Title: Syntaxin-43 (SYP43), Arabidopsis thaliana [Q9SUJ1]

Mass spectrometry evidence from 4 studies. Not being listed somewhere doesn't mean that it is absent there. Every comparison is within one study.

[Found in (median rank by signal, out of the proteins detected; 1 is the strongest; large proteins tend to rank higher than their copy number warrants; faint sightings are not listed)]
whole plant  rank 3900 of 7700 (2 studies, 3200 to 4600)

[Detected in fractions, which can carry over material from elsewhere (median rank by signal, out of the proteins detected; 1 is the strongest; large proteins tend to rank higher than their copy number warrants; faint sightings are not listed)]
cultured cells, clathrin-coated vesicles  rank 300 of 3400 (1 study)

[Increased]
Arabidopsis thaliana Col-0 plants; nitrogen starvation vs control with nitrogen: 12× (n=4)

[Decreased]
whole seedlings of Arabidopsis thaliana Col-0 grown 3 days in the dark; 72 h white light vs 0 h (etiolated): 2.6× (n=3)
Arabidopsis thaliana plants; carbon starvation vs control with carbon, in atg7 knockout: 2.6× (n=4)
Arabidopsis thaliana plants; carbon starvation vs control with carbon, in atg8 nine-gene mutant: 1.5× (n=4)